Mus musculus Predicted gene 10324 (Gm10324)

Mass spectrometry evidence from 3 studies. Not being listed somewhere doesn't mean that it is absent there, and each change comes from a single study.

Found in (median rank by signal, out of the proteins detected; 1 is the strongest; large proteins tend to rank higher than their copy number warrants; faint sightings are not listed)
  pluripotent stem cells: #3400 of 7000 (1 study)

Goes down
  mouse embryonic stem cells (E14TG2a) differentiated towards epiblast-like cells; 72 h of epiblast-like cell induction vs untreated: 3.3x (n=4)
  mouse embryonic stem cell-derived gastruloids; 96 h vs 0 h: quantified only in 0 h (n=3)
  mouse embryonic stem cell-derived gastruloids; 120 h vs 0 h: quantified only in 0 h (n=3)